Title: Mouse lung polar metabolites 7 days after bilateral renal ischemia versus sham surgery (negative-ion LC-MS)

Adult male C57BL/6 mice had both renal pedicles clamped for 22 minutes to induce ischemic acute kidney injury, and lungs were collected a week later, during the recovery phase. Sham-operated controls had the same laparotomy without clamping.

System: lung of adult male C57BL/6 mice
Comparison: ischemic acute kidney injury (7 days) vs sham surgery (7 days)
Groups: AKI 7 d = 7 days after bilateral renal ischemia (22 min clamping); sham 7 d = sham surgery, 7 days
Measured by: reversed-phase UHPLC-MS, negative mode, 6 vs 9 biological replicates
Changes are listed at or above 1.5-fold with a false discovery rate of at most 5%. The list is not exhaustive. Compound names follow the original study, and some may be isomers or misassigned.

Of 51 compounds compared, 4 were higher and none lower in “AKI 7 d” than in “sham 7 d”.

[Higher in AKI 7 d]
{"molecule": "Ribose", "factor": "2.4×", "replicates agreeing": "6/6"}
{"molecule": "Allantoin", "factor": "2.4×", "replicates agreeing": "6/6"}
{"molecule": "Arabinose", "factor": "2.3×", "replicates agreeing": "6/6"}
{"molecule": "Glucose", "factor": "1.6×", "replicates agreeing": "6/6"}

Pentoses (ribose and arabinose, which are not resolved from each other), allantoin and glucose remain raised a week after the injury, though by less than at 24 hours. Unperfused lung contains blood, which may carry part of these differences.